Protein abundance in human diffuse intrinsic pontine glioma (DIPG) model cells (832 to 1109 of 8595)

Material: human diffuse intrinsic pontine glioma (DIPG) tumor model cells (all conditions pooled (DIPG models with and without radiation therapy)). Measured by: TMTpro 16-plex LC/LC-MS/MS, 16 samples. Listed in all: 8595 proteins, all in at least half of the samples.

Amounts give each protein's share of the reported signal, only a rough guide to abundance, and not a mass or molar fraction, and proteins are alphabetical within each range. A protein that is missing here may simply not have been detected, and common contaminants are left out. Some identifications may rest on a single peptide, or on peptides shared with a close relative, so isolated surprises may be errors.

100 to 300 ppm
A0A077H155 (LTR2-FABP7); A0A096LPI6 (Utp12 domain-containing protein); A0A1W2PNV4 (Actin-related protein 2/3 complex subunit 1A); ABCD3 (ATP-binding cassette sub-family D member 3); ABCE1 (ATP-binding cassette sub-family E member 1); ACADVL (Very long-chain specific acyl-CoA dehydrogenase, mitochondrial); ACBD3 (Golgi resident protein GCP60); ACIN1 (Apoptotic chromatin condensation inducer in the nucleus); ACTR3B (Actin-related protein 3B); ADRM1 (Proteasomal ubiquitin receptor ADRM1); AHSA1 (Activator of 90 kDa heat shock protein ATPase homolog 1); AIMP1 (Aminoacyl tRNA synthase complex-interacting multifunctional protein 1); AKAP12 (A-kinase anchor protein 12); AKR1A1 (Aldo-keto reductase family 1 member A1); AKR1B1 (Aldo-keto reductase family 1 member B1); ALDH18A1 (Delta-1-pyrroline-5-carboxylate synthase); ALDH1B1 (Aldehyde dehydrogenase X, mitochondrial); ALDH7A1 (Alpha-aminoadipic semialdehyde dehydrogenase); ALYREF (THO complex subunit 4); ANP32A (Acidic leucine-rich nuclear phosphoprotein 32 family member A); ANXA1 (Annexin A1).
AP1M1 (AP-1 complex subunit mu-1); AP2M1 (AP-2 complex subunit mu); ARHGAP1 (Rho GTPase-activating protein 1); ARL6IP5 (PRA1 family protein 3); ARPC3 (Actin-related protein 2/3 complex subunit 3); ASNS (Asparagine synthetase [glutamine-hydrolyzing]); ATAD3A (ATPase family AAA domain-containing protein 3A); ATAD3B (ATPase family AAA domain-containing protein 3B); ATOX1 (Copper transport protein ATOX1); ATP1A2 (Sodium/potassium-transporting ATPase subunit alpha-2); ATP2A3 (Sarcoplasmic/endoplasmic reticulum calcium ATPase 3); ATP5PF (ATP synthase peripheral stalk subunit F6, mitochondrial); ATP6V1E1 (V-type proton ATPase subunit E 1); ATXN10 (Ataxin-10); B4DNK3 (cDNA FLJ52127, highly similar to Multisynthetase complex auxiliary component p43); B4DPT4 (cDNA FLJ59732, highly similar to Septin-6); B4DVA7 (Beta-hexosaminidase); B7Z2B0 (Calcium/calmodulin-dependent protein kinase); B7Z2G3 (cDNA FLJ53317, highly similar to Band 4.1-like protein 3); B7Z977 (cDNA FLJ55568, highly similar to Rho/Rac guanine nucleotide exchange factor 2); BCAT1 (Branched-chain-amino-acid aminotransferase, cytosolic).
BRK1 (Protein BRICK1); BSG (Basigin); BUB1 (Mitotic checkpoint serine/threonine-protein kinase BUB1); BZW1 (eIF5-mimic protein 2); CAD (Multifunctional protein CAD); CALD1 (Caldesmon); CAMK2D (Calcium/calmodulin-dependent protein kinase type II subunit delta); CASKIN2 (Caskin-2); CBLL1 (E3 ubiquitin-protein ligase Hakai); CD9 (CD9 antigen); CDK13 (Cyclin-dependent kinase 13); CERS6 (Ceramide synthase 6); CHMP4B (Charged multivesicular body protein 4b); CHORDC1 (Cysteine and histidine-rich domain-containing protein 1); CIRBP (Cold-inducible RNA-binding protein); CKAP5 (Cytoskeleton-associated protein 5); CLIC4 (Chloride intracellular channel protein 4); CLTB (Clathrin light chain B); CNN2 (Calponin-2); COPG1 (Coatomer subunit gamma-1); COPG2 (Coatomer subunit gamma-2).
COPS4 (COP9 signalosome complex subunit 4); COX5B (Cytochrome c oxidase subunit 5B, mitochondrial); COX6B1 (Cytochrome c oxidase subunit 6B1); COX6C (Cytochrome c oxidase subunit 6C); CPS1 (Carbamoyl-phosphate synthase [ammonia], mitochondrial); CRYZ (Quinone oxidoreductase); CSDE1 (Cold shock domain-containing protein E1); CSNK2A1 (Casein kinase II subunit alpha); CTNNB1 (Catenin beta-1); CTSC (Dipeptidyl peptidase 1); DBNL (Drebrin-like protein); DCTN1 (Dynactin subunit 1); DDX42 (ATP-dependent RNA helicase DDX42); DHX15 (ATP-dependent RNA helicase DHX15); DLST (Dihydrolipoyllysine-residue succinyltransferase component of 2-oxoglutarate dehydrogenase complex, mitochondrial); DNAH9 (Dynein axonemal heavy chain 9); DNAJB1 (DnaJ homolog subfamily B member 1); DNAJC7 (DnaJ homolog subfamily C member 7); DNM1L (Dynamin-1-like protein); DPYSL5 (Dihydropyrimidinase-related protein 5); DYNC1I1 (Cytoplasmic dynein 1 intermediate chain 1).
DYNC1I2 (Cytoplasmic dynein 1 intermediate chain 2); EDF1 (Endothelial differentiation-related factor 1); EIF2S3 (Eukaryotic translation initiation factor 2 subunit 3); EIF2S3B (Eukaryotic translation initiation factor 2 subunit 3B); EIF3F (Eukaryotic translation initiation factor 3 subunit F); EIF3I (Eukaryotic translation initiation factor 3 subunit I); EIF4G2 (Eukaryotic translation initiation factor 4 gamma 2); ELOB (Elongin-B); ENAH (Protein enabled homolog); EPB41L3 (Band 4.1-like protein 3); ERGIC1 (Endoplasmic reticulum-Golgi intermediate compartment protein 1); ERLIN1 (Erlin-1); FLNC (Filamin-C); FMR1 (Fragile X messenger ribonucleoprotein 1); FXR2 (RNA-binding protein FXR2); GATD3 (Glutamine amidotransferase-like class 1 domain-containing protein 3, mitochondrial); GET3 (ATPase GET3); GLOD4 (Glyoxalase domain-containing protein 4); GNAI1 (Guanine nucleotide-binding protein G(i) subunit alpha-1); GNAI2 (Guanine nucleotide-binding protein G(i) subunit alpha-2); GNAI3 (Guanine nucleotide-binding protein G(i) subunit alpha-3).
GNAO1 (Guanine nucleotide-binding protein G(o) subunit alpha); GNPDA1 (Glucosamine-6-phosphate deaminase 1); GSN (Gelsolin); GSPT2 (Eukaryotic peptide chain release factor GTP-binding subunit ERF3B); GSTM2 (Glutathione S-transferase Mu 2); H0YHG0 (DnaJ homolog subfamily C member 14); HDAC2 (Histone deacetylase 2); HEXA (Beta-hexosaminidase subunit alpha); HEXB (Beta-hexosaminidase subunit beta); HPCA (Neuron-specific calcium-binding protein hippocalcin); HPCAL1 (Hippocalcin-like protein 1); HSD17B12 (Very-long-chain 3-oxoacyl-CoA reductase); HSPH1 (Heat shock protein 105 kDa); IDI1 (Isopentenyl-diphosphate Delta-isomerase 1); ILF2 (Interleukin enhancer-binding factor 2); IPO9 (Importin-9); ISYNA1 (Inositol-3-phosphate synthase 1); ITGB1 (Integrin beta-1); KIF5B (Kinesin-1 heavy chain); KTN1 (Kinectin); LMAN2 (Vesicular integral-membrane protein VIP36).
LRPAP1 (Alpha-2-macroglobulin receptor-associated protein); LSM6 (U6 snRNA-associated Sm-like protein LSm6); LTA4H (Leukotriene A-4 hydrolase); LUC7L (Putative RNA-binding protein Luc7-like 1); LZIC (Protein LZIC); MAD2L1 (Mitotic spindle assembly checkpoint protein MAD2A); MAGED2 (Melanoma-associated antigen D2); MAGOHB (Protein mago nashi homolog 2); MAP2K1 (Dual specificity mitogen-activated protein kinase kinase 1); MAP2K2 (Dual specificity mitogen-activated protein kinase kinase 2); MAP9 (Microtubule-associated protein 9); MARS1 (Methionine--tRNA ligase, cytoplasmic); ME2 (NAD-dependent malic enzyme, mitochondrial); ME3 (NADP-dependent malic enzyme, mitochondrial); MESD (LRP chaperone MESD); MGEA5_103577868_946aa; MSH6 (DNA mismatch repair protein Msh6); MYEF2 (Myelin expression factor 2); MYG1 (MYG1 exonuclease); MYH14 (Myosin-14); MYL3 (Myosin light chain 3).
NAA15 (N-alpha-acetyltransferase 15, NatA auxiliary subunit); NAPA (Alpha-soluble NSF attachment protein); NARS1 (Asparagine--tRNA ligase, cytoplasmic); NCALD (Neurocalcin-delta); NCAM1 (Neural cell adhesion molecule 1); NCKAP1 (Nck-associated protein 1); NENF (Neudesin); NIPSNAP1 (Protein NipSnap homolog 1); NIPSNAP2 (Protein NipSnap homolog 2); NOVA1 (RNA-binding protein Nova-1); NPLOC4 (Nuclear protein localization protein 4 homolog); NPLOC4_79604012_627aa; NSF (Vesicle-fusing ATPase); NSFL1C (NSFL1 cofactor p47); NUCB1 (Nucleobindin-1); NUDT5 (ADP-sugar pyrophosphatase); NUP210 (Nuclear pore membrane glycoprotein 210); OAT (Ornithine aminotransferase, mitochondrial); OGA (Protein O-GlcNAcase); PAFAH1B1 (Platelet-activating factor acetylhydrolase IB subunit beta); PAFAH1B3 (Platelet-activating factor acetylhydrolase IB subunit alpha1).
PAPSS1 (Bifunctional 3'-phosphoadenosine 5'-phosphosulfate synthase 1); PDCD6IP (Programmed cell death 6-interacting protein); PDHA1 (Pyruvate dehydrogenase E1 component subunit alpha, somatic form, mitochondrial); PEA15 (Astrocytic phosphoprotein PEA-15); PFDN1 (Prefoldin subunit 1); PFDN5 (Prefoldin subunit 5); PFDN6 (Prefoldin subunit 6); PHPT1 (14 kDa phosphohistidine phosphatase); PIN1 (Peptidyl-prolyl cis-trans isomerase NIMA-interacting 1); PLAA (Phospholipase A-2-activating protein); PMPCB (Mitochondrial-processing peptidase subunit beta); POLR2E (DNA-directed RNA polymerases I, II, and III subunit RPABC1); PPAT (Amidophosphoribosyltransferase); PPID (Peptidyl-prolyl cis-trans isomerase D); PPIL1 (Peptidyl-prolyl cis-trans isomerase-like 1); PPP1CA (Serine/threonine-protein phosphatase PP1-alpha catalytic subunit); PPP1CB (Serine/threonine-protein phosphatase PP1-beta catalytic subunit); PPP1CC (Serine/threonine-protein phosphatase PP1-gamma catalytic subunit); PPP2R1B (Serine/threonine-protein phosphatase 2A 65 kDa regulatory subunit A beta isoform); PPP2R2A (Serine/threonine-protein phosphatase 2A 55 kDa regulatory subunit B alpha isoform); PPP3CA (Protein phosphatase 3 catalytic subunit alpha).
PREP (Prolyl endopeptidase); PRKAR1A (cAMP-dependent protein kinase type I-alpha regulatory subunit); PRKAR1B (cAMP-dependent protein kinase type I-beta regulatory subunit); PRPF6 (Pre-mRNA-processing factor 6); PRPSAP1 (Phosphoribosyl pyrophosphate synthase-associated protein 1); PRPSAP2 (Phosphoribosyl pyrophosphate synthase-associated protein 2); PSMB2 (Proteasome subunit beta type-2); PSMD1 (26S proteasome non-ATPase regulatory subunit 1); PSMD3 (26S proteasome non-ATPase regulatory subunit 3); PSME3 (Proteasome activator complex subunit 3); PTPA (Serine/threonine-protein phosphatase 2A activator); PUF60 (Poly(U)-binding-splicing factor PUF60); Q59EJ5 (Glutathione S-transferase); QARS1 (Glutamine--tRNA ligase); RAB14 (Ras-related protein Rab-14); RAB2A (Ras-related protein Rab-2A); RAB5C (Ras-related protein Rab-5C); RAB6A (Ras-related protein Rab-6A); RAB8A (Ras-related protein Rab-8A); RAB8B (Ras-related protein Rab-8B); RAE1 (mRNA export factor RAE1).
RANGAP1 (Ran GTPase-activating protein 1); RBM12 (RNA-binding protein 12); RBM14 (RNA-binding protein 14); RCC1 (Regulator of chromosome condensation); RECQL (ATP-dependent DNA helicase Q1); RIMBP3 (RIMS-binding protein 3A); RPL14 (60S ribosomal protein L14); RPL34 (Large ribosomal subunit protein eL34); RPL36AL (Ribosomal protein eL42-like); RPS5 (Small ribosomal subunit protein uS7); RTRAF (RNA transcription, translation and transport factor protein); SAE1 (SUMO-activating enzyme subunit 1); SAFB2 (Scaffold attachment factor B2); SAR1A (Small COPII coat GTPase SAR1A); SARNP (SAP domain-containing ribonucleoprotein); SDHB (Succinate dehydrogenase [ubiquinone] iron-sulfur subunit, mitochondrial); SERPINH1 (Serpin H1); SF3A1 (Splicing factor 3A subunit 1); SGTA (Small glutamine-rich tetratricopeptide repeat-containing protein alpha); SH3GL1 (Endophilin-A2); SH3PXD2B (SH3 and PX domain-containing protein 2B).
SMARCA1 (SWI/SNF-related matrix-associated actin-dependent regulator of chromatin subfamily A member 1); SMARCA4 (SWI/SNF-related matrix-associated actin-dependent regulator of chromatin subfamily A member 4); SMARCE1 (SWI/SNF-related matrix-associated actin-dependent regulator of chromatin subfamily E member 1); SMC1A (Structural maintenance of chromosomes protein 1A); SNRPA (U1 small nuclear ribonucleoprotein A); SNRPC (U1 small nuclear ribonucleoprotein C); SNX3 (Sorting nexin-3); SOD2 (Superoxide dismutase [Mn], mitochondrial); SOX1 (Transcription factor SOX-1); SOX2 (Transcription factor SOX-2); SOX21 (Transcription factor SOX-21); SP100 (Nuclear autoantigen Sp-100); SRM (Spermidine synthase); SRP72 (Signal recognition particle subunit SRP72); SRRM2 (Serine/arginine repetitive matrix protein 2); SRRT (Serrate RNA effector molecule homolog); SRSF10 (Serine/arginine-rich splicing factor 10); SSR4 (Translocon-associated protein subunit delta); SSRP1 (FACT complex subunit SSRP1); STAT1 (Signal transducer and activator of transcription 1-alpha/beta); STRAP (Serine-threonine kinase receptor-associated protein).
STRBP (Spermatid perinuclear RNA-binding protein); SUPT5H (Transcription elongation factor SPT5); T2DQ69 (MAP3K3/DDX42 fusion protein 1); TFG (Protein TFG); THRAP3 (Thyroid hormone receptor-associated protein 3); TLN2 (Talin-2); TMED9 (Transmembrane emp24 domain-containing protein 9); TNPO2 (Transportin-2); TOP1 (DNA topoisomerase 1); TPD52 (Tumor protein D52); TPR (Nucleoprotein TPR); TRA2A (Transformer-2 protein homolog alpha); UBA6 (Ubiquitin-like modifier-activating enzyme 6); UFD1 (Ubiquitin recognition factor in ER-associated degradation protein 1); UGP2 (UTP--glucose-1-phosphate uridylyltransferase); UPF1 (Regulator of nonsense transcripts 1); UQCRC2 (Cytochrome b-c1 complex subunit 2, mitochondrial); UQCRQ (Cytochrome b-c1 complex subunit 8); USP11 (Ubiquitin carboxyl-terminal hydrolase 11); VAPB (Vesicle-associated membrane protein-associated protein B/C); WDR11 (WD repeat-containing protein 11).
XDH (Xanthine dehydrogenase/oxidase); XPNPEP1 (Xaa-Pro aminopeptidase 1); XPO1 (Exportin-1); ZNF207 (BUB3-interacting and GLEBS motif-containing protein ZNF207); ZYX (Zyxin).